## FKBP3 (Peptidyl-prolyl cis-trans isomerase FKBP3), Homo sapiens [Q00688] (entries 1 to 285 of 1142)

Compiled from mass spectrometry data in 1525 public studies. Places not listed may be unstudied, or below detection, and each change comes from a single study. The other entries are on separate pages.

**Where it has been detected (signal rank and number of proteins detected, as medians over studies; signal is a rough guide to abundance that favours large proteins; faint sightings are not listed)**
chorionic villus: no. 35 of 680 (1 study)
HEK293T cells (Homo sapiens with Severe acute respiratory syndrome coronavirus 2): no. 100 of 5200 (1 study)
HCC1937 cells: no. 110 of 4100 (1 study)
iPSC-derived midbrain progenitor cells: no. 190 of 6700 (1 study)
double-positive cells: no. 180 of 5800 (1 study)
Flp-In T-REx 293 cells: no. 230 of 8300 (1 study)
BT-474 cells: no. 200 of 5800 (4 studies, 160 to 1800)
hESC-derived organoids: no. 230 of 7200 (1 study)
neurons: no. 210 of 5800 (1 study)
stem cell-derived islets: no. 200 of 4700 (1 study)
prostate tumor orthograft (Homo sapiens with Mus musculus): no. 160 of 3000 (1 study)
KM12SM cells: no. 250 of 6700 (1 study)
AMO-1 cells: no. 200 of 3900 (2 studies, 110 to 280)
PeTa cells: no. 200 of 3700 (1 study)
WaGa cells (Homo sapiens with Merkel cell polyomavirus): no. 210 of 4200 (1 study)
ACH-3P cells: no. 180 of 2600 (1 study)
KM12C cells: no. 280 of 6800 (1 study)
pericytes (Homo sapiens with Severe acute respiratory syndrome coronavirus 2): no. 280 of 6500 (1 study)
HLE-B3 cells: no. 240 of 4600 (1 study)
pluripotent stem cell-derived neurons: no. 230 of 4100 (1 study)
neural stem cells: no. 330 of 8400 (2 studies, 180 to 490)
brain organoids (Homo sapiens with Oropouche virus): no. 260 of 5200 (1 study)
lymphoma cell lines: no. 360 of 9100 (1 study)
BeWo b30 cells: no. 240 of 4000 (1 study)
BE(2)-C cells: no. 290 of 5400 (2 studies, 220 to 360)
MFM223 and MDA-MB-231 cells: no. 330 of 6900 (1 study)
pericytes (Homo sapiens with Human immunodeficiency virus 1 with Severe acute respiratory syndrome coronavirus 2): no. 320 of 6500 (1 study)
inner foreskin: no. 96 of 580 (1 study)
outer foreskin: no. 98 of 600 (1 study)
telencephalic organoids: no. 310 of 5900 (1 study)
neural progenitor cells: no. 300 of 5700 (5 studies, 250 to 540)
NCI-H2030 cells: no. 300 of 5600 (2 studies, 200 to 400)
293T cells (Homo sapiens with Severe acute respiratory syndrome coronavirus 2): no. 350 of 7600 (1 study)
soleus muscle: no. 280 of 4700 (2 studies, 200 to 360)
germinal vesicle oocytes: no. 320 of 6000 (1 study)
PNT1A cells: no. 310 of 5300 (1 study)
LNCaP AI cells: no. 350 of 6700 (1 study)
OV81.2 cells: no. 370 of 7200 (1 study)
induced neurons: no. 340 of 5900 (5 studies, 290 to 800)
KM12 cells: no. 330 of 5500 (2 studies, 230 to 430)
astrocytes (Homo sapiens with Severe acute respiratory syndrome coronavirus 2): no. 330 of 5600 (1 study)
luminal progenitor cells: no. 340 of 5800 (1 study)
iPSC-derived dopaminergic neurons: no. 430 of 8800 (1 study)
Expi293F cells: no. 270 of 3400 (1 study)
ventricular zone: no. 240 of 2600 (1 study)
H1792 cells: no. 250 of 2900 (1 study)
SW1990 cells: no. 400 of 7000 (1 study)
SU-DIPGXIII cells: no. 240 of 2600 (1 study)
neuroepithelial stem cells: no. 270 of 3200 (1 study)
ABC-1 cells: no. 280 of 3300 (1 study)
ERα-CALUX cells: no. 330 of 4700 (1 study)
kidney organoids: no. 300 of 3800 (2 studies, 270 to 330)
SK-N-BE(2)-C cells: no. 330 of 4700 (1 study)
BT40 cells: no. 330 of 4600 (1 study)
SW480 cells: no. 390 of 6500 (9 studies, middle half 320 to 630)
A549 cells: no. 380 of 6200 (33 studies, middle half 310 to 520)
NIH:OVCAR-3 cells: no. 340 of 4900 (1 study)
NLF cells: no. 290 of 3600 (1 study)
NBL-S cells: no. 310 of 3900 (1 study)
pancreatic cancer cell lines: no. 290 of 3500 (1 study)
MKL-1 cells (Homo sapiens with Merkel cell polyomavirus): no. 310 of 3900 (1 study)
Merkel cell carcinoma xenograft tumor (Homo sapiens with Mus musculus): no. 510 of 11000 (1 study)
exocrine pancreas: no. 390 of 5800 (2 studies, 310 to 460)
Caco-2 cells (Homo sapiens with Severe acute respiratory syndrome coronavirus 2): no. 360 of 5100 (4 studies, 220 to 1100)
SW48 cells: no. 300 of 3400 (1 study)
A2780 cells: no. 400 of 6100 (4 studies, 300 to 660)
A549-ACE2 cells (Homo sapiens with Severe acute respiratory syndrome-related coronavirus): no. 390 of 5700 (1 study)
MDA-MB-415 cells: no. 330 of 4000 (1 study)
2-cell embryo: no. 400 of 6100 (1 study)
LX-2 cells: no. 440 of 7300 (2 studies, 370 to 520)
DAOY cells: no. 400 of 5900 (2 studies, 130 to 670)
Ishikawa cells: no. 380 of 5400 (2 studies, 350 to 410)
HCT-15 cells: no. 400 of 5900 (2 studies, 380 to 430)
PC-3 cells: no. 400 of 5800 (10 studies, middle half 360 to 500)
iPSC-derived myoblasts: no. 400 of 5700 (1 study)
astrocytes (Homo sapiens with Human immunodeficiency virus 1 with Severe acute respiratory syndrome coronavirus 2): no. 400 of 5600 (1 study)
BLM cells: no. 460 of 7700 (1 study)
type 2 skeletal muscle fibers: no. 230 of 1900 (1 study)
CD34+ hematopoietic stem/progenitor cells: no. 440 of 7000 (1 study)
glioblastoma tumor: no. 300 of 3100 (1 study)
pancreatic cancer cells: no. 420 of 6300 (3 studies, 340 to 1400)
SK-MEL-147 cells: no. 480 of 8000 (1 study)
embryonic stem cells: no. 460 of 7100 (6 studies, 260 to 770)
A549 cells (Homo sapiens with Influenza A virus): no. 460 of 7100 (4 studies, 210 to 1200)
lung microvascular endothelial cells: no. 370 of 4600 (1 study)
A549-ACE2 cells: no. 410 of 5700 (3 studies, 410 to 660)
iPSC-derived astrocytes (Homo sapiens with JC polyomavirus): no. 480 of 7600 (1 study)
cardiac organoids: no. 400 of 5200 (2 studies, 220 to 580)
HMEC-1 cells: no. 320 of 3300 (1 study)
SW620 cells: no. 390 of 5000 (6 studies, 270 to 690)
JSQ-3 cells: no. 320 of 3300 (1 study)
lung adenocarcinoma cells: no. 480 of 7100 (2 studies, 430 to 520)
iPSC-derived neurons: no. 460 of 6800 (6 studies, 290 to 720)
22Rv1 cells: no. 400 of 5100 (9 studies, middle half 300 to 590)
MV4-11 cells: no. 450 of 6300 (6 studies, 340 to 700)
RC-K8 cells: no. 510 of 7800 (1 study)
cortical plate: no. 290 of 2600 (1 study)
T-REx-293 cells: no. 480 of 7100 (2 studies, 450 to 520)
VL-17A cells: no. 450 of 6100 (1 study)
PL45 cells: no. 290 of 2500 (1 study)
HepG2 cells: no. 440 of 5800 (21 studies, middle half 340 to 780)
VCaP cells: no. 460 of 6300 (2 studies, 350 to 570)
293T cells: no. 430 of 5400 (2 studies, 380 to 480)
AGS cells: no. 420 of 5300 (3 studies, 300 to 510)
GAMG cells: no. 490 of 7000 (2 studies, 380 to 600)
OVCAR-8 cells: no. 460 of 6000 (3 studies, 370 to 670)
cerebral organoids: no. 440 of 5400 (9 studies, middle half 350 to 580)
LNCaP-abl cells: no. 260 of 1900 (1 study)
C3A cells: no. 350 of 3400 (1 study)
trophectoderm-like cells: no. 550 of 8600 (1 study)
medulloblastoma tumor: no. 540 of 8300 (1 study)
cultured adipocytes: no. 460 of 6000 (1 study)
cartilage chondrocytes: no. 330 of 3100 (1 study)
pancreatic islets: no. 410 of 4700 (3 studies, 350 to 810)
blastocyst: no. 460 of 5800 (1 study)
A549-ACE2 cells (Homo sapiens with Severe acute respiratory syndrome coronavirus 2): no. 460 of 5700 (3 studies, 400 to 660)
microglia: no. 520 of 7200 (1 study)
differentiated neurons: no. 340 of 3200 (1 study)
IGROV1 cells: no. 440 of 5200 (1 study)
lentoid bodies: no. 570 of 8700 (1 study)
HK-2 cells (Homo sapiens with Severe acute respiratory syndrome coronavirus 2): no. 400 of 4300 (1 study)
iPSC-derived cardiomyocyte differentiation culture: no. 400 of 4400 (1 study)
H9 embryonic stem cells: no. 420 of 4600 (1 study)
HAP1 cells: no. 520 of 7000 (12 studies, middle half 470 to 860)
HPAF-II cells: no. 330 of 2700 (3 studies, 100 to 520)
SK-MEL-2 cells: no. 510 of 6600 (1 study)
U1 cells (Homo sapiens with Human immunodeficiency virus 1): no. 500 of 6400 (1 study)
endothelial colony forming cells: no. 580 of 8300 (1 study)
mobilized peripheral blood CD34+ cells: no. 580 of 8300 (1 study)
colorectal cancer organoids: no. 500 of 6200 (3 studies, 250 to 1000)
Flp-In 293 cells: no. 560 of 7700 (1 study)
medulloblastoma: no. 560 of 7700 (2 studies, 520 to 600)
1321N1 cells: no. 660 of 11000 (1 study)
HEK293 cells: no. 470 of 5300 (54 studies, middle half 390 to 630)
pheochromocytoma cells: no. 390 of 3600 (1 study)
colon cancer cells: no. 510 of 6100 (1 study)
H1299 cells: no. 560 of 7300 (3 studies, 530 to 1000)
hematopoietic stem cells: no. 380 of 3500 (1 study)
RS4;11 cells: no. 500 of 5800 (1 study)
Jurkat cells: no. 490 of 5600 (19 studies, middle half 350 to 640)
stem cell-derived cerebral organoids: no. 500 of 5600 (1 study)
LM3 cells: no. 480 of 5300 (1 study)
choroid plexus organoids: no. 530 of 6300 (1 study)
iPSC-derived midbrain dopaminergic neurons: no. 550 of 6800 (2 studies, 400 to 700)
cardiac microtissue: no. 380 of 3300 (1 study)
muscle-tendon tissue: no. 370 of 3000 (1 study)
Hep3B2.1-7 cells: no. 550 of 6600 (1 study)
low-grade serous ovarian carcinoma cell lines: no. 500 of 5500 (1 study)
pancreatic ductal adenocarcinoma xenograft (Homo sapiens with Mus musculus): no. 360 of 2800 (1 study)
A549 cells (Homo sapiens with Severe acute respiratory syndrome coronavirus 2): no. 430 of 4100 (4 studies, 280 to 520)
SW480 and SW620 cells: no. 410 of 3700 (1 study)
A549 cells (Homo sapiens with Influenza B virus): no. 500 of 5300 (1 study)
dental pulp stem cells: no. 450 of 4400 (1 study)
BxPC-3 cells: no. 390 of 3300 (3 studies, 390 to 610)
reticulocytes: no. 230 of 1200 (1 study)
H460 cells: no. 470 of 4800 (2 studies, 380 to 560)
T47D cells: no. 450 of 4300 (8 studies, middle half 220 to 510)
KG-1a cells: no. 530 of 6000 (1 study)
pericytes: no. 550 of 6500 (1 study)
HEK293T cells: no. 490 of 5100 (48 studies, middle half 330 to 700)
induced pluripotent stem cells: no. 580 of 7000 (20 studies, middle half 360 to 720)
A1847 cells: no. 460 of 4400 (1 study)
ChiPS4 cells: no. 430 of 3900 (1 study)
JeKo-1 cells: no. 520 of 5500 (1 study)
EA.hy926 cells: no. 620 of 7900 (2 studies, 560 to 680)
MUTZ-3 cells: no. 450 of 4200 (1 study)
SCC-25 cells: no. 400 of 3300 (1 study)
PSN1 cells: no. 670 of 8900 (1 study)
C-28/I2 cells: no. 440 of 3800 (1 study)
osteosarcoma cells: no. 600 of 7100 (1 study)
BT-20 cells: no. 550 of 6000 (2 studies, 330 to 780)
spleen: no. 410 of 3200 (1 study)
skeletal muscle: no. 330 of 2100 (17 studies, middle half 290 to 400)
DU145 cells: no. 570 of 6200 (2 studies, 290 to 850)
JHOC-5 cells: no. 600 of 6900 (2 studies, 550 to 660)
pluripotent stem cells: no. 550 of 5600 (1 study)
brainstem organoids: no. 400 of 3000 (1 study)
HaCaT cells (Homo sapiens with Human alphaherpesvirus 1): no. 560 of 5800 (1 study)
iPSC-derived cardiomyocytes: no. 500 of 4600 (8 studies, middle half 360 to 570)
SEM cells: no. 670 of 8100 (1 study)
OCI-AML2 cells: no. 540 of 5200 (2 studies, 440 to 630)
MCF-7 cells: no. 480 of 4200 (36 studies, middle half 360 to 720)
SaOS-2 cells: no. 550 of 5400 (2 studies, 440 to 650)
Caco-2 cells: no. 500 of 4500 (7 studies, 250 to 2000)
mesangial cells: no. 620 of 6800 (1 study)
HCC38 cells: no. 230 of 960 (1 study)
SK-OV-3 cells: no. 440 of 3400 (6 studies, 87 to 600)
melanoma tumor: no. 390 of 2700 (1 study)
HEK293 Flp-In cells: no. 690 of 8400 (1 study)
synovial fibroblasts: no. 480 of 4100 (2 studies, 250 to 710)
SK-HEP-1 cells: no. 460 of 3600 (1 study)
HT-1080 cells: no. 540 of 5000 (5 studies, 250 to 1700)
SKOV3-IP1 cells: no. 600 of 6300 (1 study)
DLD-1 cells: no. 470 of 3800 (9 studies, middle half 380 to 560)
type 1 skeletal muscle fibers: no. 330 of 1900 (1 study)
bronchial epithelial cells (Homo sapiens with Severe acute respiratory syndrome-related coronavirus): no. 560 of 5400 (1 study)
COR-L24 cells: no. 700 of 8500 (1 study)
ES-2 cells: no. 530 of 4800 (1 study)
OVSAHO cells: no. 540 of 5000 (1 study)
Hs68 cells: no. 260 of 1200 (1 study)
pancreatic β-like cell spheroids: no. 370 of 2400 (1 study)
astrocytes: no. 490 of 4000 (3 studies, 390 to 540)
bronchial epithelial cells (Homo sapiens with Severe acute respiratory syndrome coronavirus 2): no. 560 of 5400 (1 study)
RPTEC/TERT1 cells: no. 450 of 3300 (2 studies, 400 to 490)
TT cells: no. 700 of 8100 (1 study)
HUVEC-CS cells: no. 600 of 5900 (1 study)
stem cell-derived cardiomyocyte aggregates: no. 490 of 4000 (1 study)
PEER cells: no. 460 of 3400 (1 study)
SK-BR-3 cells: no. 590 of 5600 (3 studies, 210 to 2900)
KURAMOCHI cells: no. 560 of 5100 (1 study)
CD4+ CAR-T cells: no. 560 of 5100 (1 study)
leukemic stem/progenitor cells: no. 700 of 7800 (1 study)
UT-7 cells: no. 610 of 5900 (1 study)
pancreas: no. 470 of 3600 (6 studies, 150 to 1200)
Calu-3 cells (Homo sapiens with Severe acute respiratory syndrome coronavirus 2): no. 680 of 7400 (4 studies, 440 to 1500)
T-ALL cells: no. 550 of 4800 (2 studies, 410 to 690)
skeletal muscle fibers: no. 380 of 2200 (7 studies, 81 to 630)
trophoblast stem cells: no. 580 of 5200 (2 studies, 350 to 820)
HBEC3-KT cells: no. 550 of 4600 (1 study)
rectal cancer: no. 510 of 4000 (1 study)
RPMI-8226 cells: no. 570 of 4900 (3 studies, 440 to 1000)
LNCaP cells: no. 570 of 5000 (8 studies, middle half 300 to 840)
H441 cells: no. 710 of 7600 (3 studies, 450 to 780)
Calu-3 cells: no. 700 of 7400 (2 studies, 660 to 750)
cholangiocytes: no. 710 of 7500 (1 study)
KM12L4a cells: no. 620 of 5600 (1 study)
SUP-T1 cells: no. 430 of 2700 (2 studies, 330 to 520)
DKFZ-BT66 cells: no. 620 of 5700 (1 study)
SK-N-BE(2) cells (Homo sapiens with Human alphaherpesvirus 3): no. 620 of 5600 (1 study)
GSC456 glioblastoma stem cells: no. 690 of 7000 (1 study)
aortic endothelial cells: no. 650 of 6100 (2 studies, 440 to 870)
ovarian clear cell carcinoma cells: no. 660 of 6100 (1 study)
intermediate monocytes: no. 540 of 4100 (1 study)
epidermis of skin equivalent: no. 510 of 3700 (1 study)
92-1 cells: no. 460 of 2900 (1 study)
skin fibroblasts: no. 540 of 4100 (9 studies, middle half 360 to 1000)
NCI-H23 cells: no. 620 of 5400 (2 studies, 590 to 660)
iPSC-derived podocytes: no. 490 of 3400 (1 study)
A549 cells (Homo sapiens with Simian adenovirus Y25 with Severe acute respiratory syndrome coronavirus 2): no. 680 of 6400 (1 study)
articular chondrocytes: no. 720 of 7200 (1 study)
epithelial cells: no. 450 of 2900 (1 study)
LGG275 astrocytoma cells: no. 620 of 5300 (1 study)
enteroids: no. 680 of 6300 (1 study)
MIA PaCa-2 cells: no. 610 of 5100 (13 studies, middle half 440 to 920)
cultured cancer cells: no. 780 of 8300 (1 study)
SCaBER cells: no. 630 of 5400 (1 study)
hCMEC/D3 cells: no. 640 of 5500 (2 studies)
midbrain organoids: no. 570 of 4400 (2 studies, 490 to 650)
ovarian tumor: no. 740 of 7300 (3 studies, 580 to 1000)
LS1034 cells: no. 770 of 7900 (1 study)
IMR-32 cells: no. 490 of 3200 (1 study)
SIG-M5 cells: no. 660 of 5800 (1 study)
LUHMES cells: no. 600 of 4700 (2 studies, 380 to 810)
dorsolateral prefrontal cortex: no. 460 of 2800 (1 study)
HPNE cells: no. 610 of 4900 (1 study)
A431 cells: no. 690 of 6200 (4 studies, 410 to 3200)
RD cells: no. 770 of 7700 (2 studies, 690 to 850)
embryoid bodies: no. 750 of 7200 (1 study)
osteoblasts: no. 740 of 7100 (1 study)
OECM-1 cells: no. 720 of 6700 (1 study)
bone marrow reticulocytes: no. 370 of 1700 (1 study)
kidney endothelial cells: no. 820 of 8500 (1 study)
LPS141 cells: no. 720 of 6600 (1 study)
SCC61 cells: no. 510 of 3300 (1 study)
U2OS cells: no. 620 of 4800 (20 studies, middle half 440 to 760)
Kasumi-1 cells: no. 600 of 4500 (3 studies, 560 to 1200)
RMG-1 cells: no. 450 of 2500 (1 study)
SK-N-BE(2) cells: no. 720 of 6600 (2 studies, 570 to 870)
prefrontal cortex: no. 640 of 5100 (2 studies, 360 to 920)
KG-1 cells: no. 700 of 6000 (1 study)
imBMEP-A cells: no. 540 of 3500 (1 study)
HGEK-16 gingival keratinocytes (Homo sapiens with Aggregatibacter aphrophilus with Aggregatibacter actinomycetemcomitans): no. 520 of 3300 (1 study)
metastatic pancreatic ductal adenocarcinoma tumor: no. 760 of 7000 (1 study)
peripheral blood leukocytes: no. 580 of 4100 (1 study)
melanoma: no. 790 of 7300 (3 studies, 550 to 1900)
NCI-H660 cells: no. 900 of 9500 (1 study)
brain endothelial cells: no. 850 of 8500 (1 study)
EBC-1 cells: no. 650 of 5000 (2 studies, 470 to 830)
NB1 cells: no. 840 of 8300 (2 studies, 410 to 1300)
NB4 cells: no. 650 of 4900 (2 studies, 510 to 780)
SUM159PT cells: no. 690 of 5600 (6 studies, 610 to 2500)
ARPE-19 cells: no. 750 of 6600 (2 studies, 430 to 1100)
UPMD2 cells: no. 520 of 3200 (1 study)
PC-3 and PC-3M cells: no. 480 of 2600 (1 study)
giant cell tumor of bone cells: no. 780 of 7000 (1 study)